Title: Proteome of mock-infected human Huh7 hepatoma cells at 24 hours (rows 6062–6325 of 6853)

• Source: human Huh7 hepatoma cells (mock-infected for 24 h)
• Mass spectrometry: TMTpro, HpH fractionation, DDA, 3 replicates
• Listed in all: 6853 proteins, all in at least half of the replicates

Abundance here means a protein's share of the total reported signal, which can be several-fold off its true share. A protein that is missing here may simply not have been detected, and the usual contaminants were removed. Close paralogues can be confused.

• GSTM4 [Q03013]; 7.1 ppm
• RAB3IL1 [Q8TBN0]; 7.1 ppm
• PSD3 [Q9NYI0]; 7.1 ppm
• FHIP2B [Q86V87]; 7.1 ppm
• CENPQ [Q7L2Z9]; 7.1 ppm
• ANKRD26 [Q9UPS8]; 7 ppm
• CFB [P00751]; 7 ppm
• HSP90AA2P [Q14568]; 7 ppm
• NEXN [Q0ZGT2]; 7 ppm
• PLEKHA8 [Q96JA3]; 7 ppm
• MAPK7 [Q13164]; 7 ppm
• TMEM106C [Q9BVX2]; 7 ppm
• PTPRM [P28827]; 7 ppm
• EPC1 [Q9H2F5]; 7 ppm
• MTBP [Q96DY7]; 7 ppm
• RCCD1 [A6NED2]; 7 ppm
• NAGA [P17050]; 7 ppm
• KIFAP3 [Q92845]; 7 ppm
• UBE2F [Q969M7]; 7 ppm
• FAM210B [Q96KR6]; 7 ppm
• FHL3 [Q13643]; 7 ppm
• SAT2 [Q96F10]; 7 ppm
• GSTM1 [P09488]; 6.9 ppm
• NDUFA3 [O95167]; 6.9 ppm
• GORAB [Q5T7V8]; 6.9 ppm
• ZCCHC7 [Q8N3Z6]; 6.9 ppm
• ARHGAP19 [Q14CB8]; 6.9 ppm
• AFG1L [Q8WV93]; 6.9 ppm
• ULK1 [O75385]; 6.9 ppm
• CCNDBP1 [O95273]; 6.9 ppm
• PGAP4 [Q9BRR3]; 6.8 ppm
• PANK1 [Q8TE04]; 6.8 ppm
• ASAP1 [Q9ULH1]; 6.8 ppm
• ALG12 [Q9BV10]; 6.8 ppm
• SH3PXD2A [Q5TCZ1]; 6.8 ppm
• EPB41L4B [Q9H329]; 6.8 ppm
• SENP7 [Q9BQF6]; 6.8 ppm
• C15orf39 [Q6ZRI6]; 6.8 ppm
• TBCEL [Q5QJ74]; 6.8 ppm
• HMCES [Q96FZ2]; 6.8 ppm
• KBTBD6 [Q86V97]; 6.8 ppm
• PIP4P1 [Q86T03]; 6.8 ppm
• TMEM68 [Q96MH6]; 6.8 ppm
• NR2C1 [P13056]; 6.8 ppm
• ATF2 [P15336]; 6.7 ppm
• FAM89A [Q96GI7]; 6.7 ppm
• DONSON [Q9NYP3]; 6.7 ppm
• COX11 [Q9Y6N1]; 6.7 ppm
• HMGXB4 [Q9UGU5]; 6.7 ppm
• MEX3A [A1L020]; 6.7 ppm
• SLC66A2 [Q8N2U9]; 6.7 ppm
• RPIA [P49247]; 6.7 ppm
• TGFBR1 [P36897]; 6.7 ppm
• AGO3 [Q9H9G7]; 6.7 ppm
• KLHL22 [Q53GT1]; 6.7 ppm
• ZNFX1 [Q9P2E3]; 6.7 ppm
• OMA1 [Q96E52]; 6.7 ppm
• FADD [Q13158]; 6.7 ppm
• B4GALNT1 [Q00973]; 6.7 ppm
• ATP7A [Q04656]; 6.6 ppm
• GSPT2 [Q8IYD1]; 6.6 ppm
• ELOVL2 [Q9NXB9]; 6.6 ppm
• STK10 [O94804]; 6.6 ppm
• OGFOD2 [Q6N063]; 6.6 ppm
• FDX2 [Q6P4F2]; 6.6 ppm
• SRR [Q9GZT4]; 6.6 ppm
• C1orf198 [Q9H425]; 6.6 ppm
• TFR2 [Q9UP52]; 6.6 ppm
• TAF11 [Q15544]; 6.6 ppm
• PLLP [Q9Y342]; 6.6 ppm
• CSNK1E [P49674]; 6.6 ppm
• KCTD21 [Q4G0X4]; 6.6 ppm
• XRCC3 [O43542]; 6.6 ppm
• ICE1 [Q9Y2F5]; 6.6 ppm
• ARHGAP11A [Q6P4F7]; 6.6 ppm
• SLC35A1 [P78382]; 6.6 ppm
• KAT5 [Q92993]; 6.6 ppm
• RBM4B [Q9BQ04]; 6.6 ppm
• ABCG2 [Q9UNQ0]; 6.5 ppm
• ZNF445 [P59923]; 6.5 ppm
• FHIP1B [Q8N612]; 6.5 ppm
• UCK1 [Q9HA47]; 6.5 ppm
• CSNK1G3 [Q9Y6M4]; 6.5 ppm
• CFAP410 [O43822]; 6.5 ppm
• FBXO9 [Q9UK97]; 6.5 ppm
• B3GALNT1 [O75752]; 6.5 ppm
• HOXA7 [P31268]; 6.5 ppm
• USF1 [P22415]; 6.5 ppm
• CALCOCO1 [Q9P1Z2]; 6.5 ppm
• OCC1 [Q8TAD7]; 6.5 ppm
• MYRF [Q9Y2G1]; 6.5 ppm
• CDC37L1 [Q7L3B6]; 6.5 ppm
• TXNDC15 [Q96J42]; 6.5 ppm
• TNFAIP8L1 [Q8WVP5]; 6.5 ppm
• NFKBIB [Q15653]; 6.5 ppm
• ESRRA [P11474]; 6.4 ppm
• LMBRD2 [Q68DH5]; 6.4 ppm
• NCAPH2 [Q6IBW4]; 6.4 ppm
• INPP5B [P32019]; 6.4 ppm
• RPAIN [Q86UA6]; 6.4 ppm
• CINP [Q9BW66]; 6.4 ppm
• TMEM186 [Q96B77]; 6.4 ppm
• DOCK6 [Q96HP0]; 6.4 ppm
• PBX2 [P40425]; 6.3 ppm
• CCNL2 [Q96S94]; 6.3 ppm
• ANKRD39 [Q53RE8]; 6.3 ppm
• TMEM126B [Q8IUX1]; 6.3 ppm
• FOXJ3 [Q9UPW0]; 6.3 ppm
• CCDC77 [Q9BR77]; 6.3 ppm
• PAN3 [Q58A45]; 6.3 ppm
• PEX19 [P40855]; 6.3 ppm
• ST3GAL1 [Q11201]; 6.3 ppm
• PRMT9 [Q6P2P2]; 6.3 ppm
• MED26 [O95402]; 6.3 ppm
• NOS1AP [O75052]; 6.3 ppm
• SELENOT [P62341]; 6.3 ppm
• ADAT3 [Q96EY9]; 6.3 ppm
• SLC25A23 [Q9BV35]; 6.2 ppm
• SLC35D2 [Q76EJ3]; 6.2 ppm
• EOGT [Q5NDL2]; 6.2 ppm
• GPATCH2 [Q9NW75]; 6.2 ppm
• ZMIZ1 [Q9ULJ6]; 6.2 ppm
• SSH2 [Q76I76]; 6.2 ppm
• HHEX [Q03014]; 6.2 ppm
• SIDT2 [Q8NBJ9]; 6.2 ppm
• OXR1 [Q8N573]; 6.2 ppm
• SLC44A2 [Q8IWA5]; 6.2 ppm
• RBCK1 [Q9BYM8]; 6.2 ppm
• DPH1 [Q9BZG8]; 6.2 ppm
• CLK2 [P49760]; 6.1 ppm
• AP5B1 [Q2VPB7]; 6.1 ppm
• GBP2 [P32456]; 6.1 ppm
• PEX26 [Q7Z412]; 6.1 ppm
• PIK3R1 [P27986]; 6.1 ppm
• BBS4 [Q96RK4]; 6.1 ppm
• NTHL1 [P78549]; 6.1 ppm
• FBXO4 [Q9UKT5]; 6.1 ppm
• SLC43A2 [Q8N370]; 6.1 ppm
• PCDHGB5 [Q9Y5G0]; 6.1 ppm
• LIN9 [Q5TKA1]; 6.1 ppm
• RASSF8 [Q8NHQ8]; 6.1 ppm
• CYTH2 [Q99418]; 6.1 ppm
• KIAA1191 [Q96A73]; 6 ppm
• CASD1 [Q96PB1]; 6 ppm
• RAD51C [O43502]; 6 ppm
• STK16 [O75716]; 6 ppm
• GNG12 [Q9UBI6]; 6 ppm
• OVCA2 [Q8WZ82]; 6 ppm
• ACOT4 [Q8N9L9]; 6 ppm
• TMEM82 [A0PJX8]; 6 ppm
• SENP2 [Q9HC62]; 6 ppm
• SGPP1 [Q9BX95]; 6 ppm
• PDE3A [Q14432]; 6 ppm
• NRBF2 [Q96F24]; 6 ppm
• MBTPS1 [Q14703]; 6 ppm
• SLC2A8 [Q9NY64]; 6 ppm
• GALNT5 [Q7Z7M9]; 6 ppm
• ANAPC10 [Q9UM13]; 6 ppm
• ENOSF1 [Q7L5Y1]; 6 ppm
• SI [P14410]; 6 ppm
• GRAMD4 [Q6IC98]; 6 ppm
• ACYP2 [P14621]; 6 ppm
• CCDC71 [Q8IV32]; 5.9 ppm
• SV2A [Q7L0J3]; 5.9 ppm
• ANGEL2 [Q5VTE6]; 5.9 ppm
• TESC [Q96BS2]; 5.9 ppm
• MON1B [Q7L1V2]; 5.9 ppm
• TSKU [Q8WUA8]; 5.9 ppm
• CENPH [Q9H3R5]; 5.9 ppm
• CDC42SE2 [Q9NRR3]; 5.9 ppm
• CYB561A3 [Q8NBI2]; 5.8 ppm
• LZTS3 [O60299]; 5.8 ppm
• COQ7 [Q99807]; 5.8 ppm
• DCAF4L2 [Q8NA75]; 5.8 ppm
• VPS37C [A5D8V6]; 5.8 ppm
• PDE6D [O43924]; 5.8 ppm
• TBC1D23 [Q9NUY8]; 5.8 ppm
• PCDHB3 [Q9Y5E6]; 5.8 ppm
• WDR41 [Q9HAD4]; 5.8 ppm
• HDAC8 [Q9BY41]; 5.8 ppm
• MT-CYB [P00156]; 5.8 ppm
• SIRT2 [Q8IXJ6]; 5.7 ppm
• MFAP3 [P55082]; 5.7 ppm
• GET1 [O00258]; 5.7 ppm
• SLC51A [Q86UW1]; 5.7 ppm
• DIXDC1 [Q155Q3]; 5.7 ppm
• SKIL [P12757]; 5.7 ppm
• HAUS7 [Q99871]; 5.7 ppm
• WDR45B [Q5MNZ6]; 5.7 ppm
• TONSL [Q96HA7]; 5.7 ppm
• VAMP5 [O95183]; 5.7 ppm
• CES1P1 [Q9UKY3]; 5.7 ppm
• DLX1 [P56177]; 5.7 ppm
• ARL13B [Q3SXY8]; 5.7 ppm
• ZSWIM8 [A7E2V4]; 5.7 ppm
• ARL2BP [Q9Y2Y0]; 5.7 ppm
• DPY30 [Q9C005]; 5.7 ppm
• ZNHIT1 [O43257]; 5.6 ppm
• CPN2 [P22792]; 5.6 ppm
• CDR2 [Q01850]; 5.6 ppm
• OAF [Q86UD1]; 5.6 ppm
• DPP8 [Q6V1X1]; 5.6 ppm
• COQ8B [Q96D53]; 5.6 ppm
• MTNAP1 [Q9BSJ5]; 5.6 ppm
• ORMDL2 [Q53FV1]; 5.6 ppm
• RCE1 [Q9Y256]; 5.6 ppm
• TRPC4AP [Q8TEL6]; 5.6 ppm
• TMEM53 [Q6P2H8]; 5.6 ppm
• CDS1 [Q92903]; 5.6 ppm
• CDC26 [Q8NHZ8]; 5.6 ppm
• FAM171A2 [A8MVW0]; 5.5 ppm
• C18orf32 [Q8TCD1]; 5.5 ppm
• FBXO17 [Q96EF6]; 5.5 ppm
• MORC3 [Q14149]; 5.5 ppm
• NQO2 [P16083]; 5.5 ppm
• ENC1 [O14682]; 5.5 ppm
• TAMM41 [Q96BW9]; 5.5 ppm
• TPCN1 [Q9ULQ1]; 5.5 ppm
• BCLAF3 [A2AJT9]; 5.5 ppm
• PTPMT1 [Q8WUK0]; 5.5 ppm
• CLEC16A [Q2KHT3]; 5.5 ppm
• PTPRD [P23468]; 5.5 ppm
• SPC25 [Q9HBM1]; 5.5 ppm
• BHMT [Q93088]; 5.5 ppm
• C1orf43 [Q9BWL3]; 5.5 ppm
• EMSY [Q7Z589]; 5.5 ppm
• FAM193A [P78312]; 5.5 ppm
• FASTKD1 [Q53R41]; 5.5 ppm
• ERCC6 [Q03468]; 5.5 ppm
• ABCA2 [Q9BZC7]; 5.5 ppm
• CHTF8 [P0CG13]; 5.4 ppm
• TEAD1 [P28347]; 5.4 ppm
• PHC3 [Q8NDX5]; 5.4 ppm
• BACH1 [O14867]; 5.4 ppm
• MNT [Q99583]; 5.4 ppm
• SGCE [O43556]; 5.4 ppm
• NXT2 [Q9NPJ8]; 5.4 ppm
• ASDURF [L0R819]; 5.4 ppm
• SUFU [Q9UMX1]; 5.4 ppm
• EFHD1 [Q9BUP0]; 5.4 ppm
• ABCC6 [O95255]; 5.4 ppm
• PCDHGA10 [Q9Y5H3]; 5.4 ppm
• SMAD5 [Q99717]; 5.4 ppm
• RECQL4 [O94761]; 5.4 ppm
• LZTR1 [Q8N653]; 5.4 ppm
• MAP3K4 [Q9Y6R4]; 5.4 ppm
• SLC7A6 [Q92536]; 5.3 ppm
• GABARAPL1 [Q9H0R8]; 5.3 ppm
• SLCO1B3 [Q9NPD5]; 5.3 ppm
• STMN2 [Q93045]; 5.3 ppm
• UNC13B [O14795]; 5.3 ppm
• URGCP [Q8TCY9]; 5.3 ppm
• SP140L [Q9H930]; 5.3 ppm
• ASNSD1 [Q9NWL6]; 5.3 ppm
• USP40 [Q9NVE5]; 5.3 ppm
• SHARPIN [Q9H0F6]; 5.3 ppm
• S100A16 [Q96FQ6]; 5.3 ppm
• SLCO2B1 [O94956]; 5.3 ppm
• DAB2IP [Q5VWQ8]; 5.3 ppm
• RGS19 [P49795]; 5.3 ppm
• SCAI [Q8N9R8]; 5.3 ppm
• ARFGEF3 [Q5TH69]; 5.3 ppm
• SAP30 [O75446]; 5.3 ppm
• METTL9 [Q9H1A3]; 5.2 ppm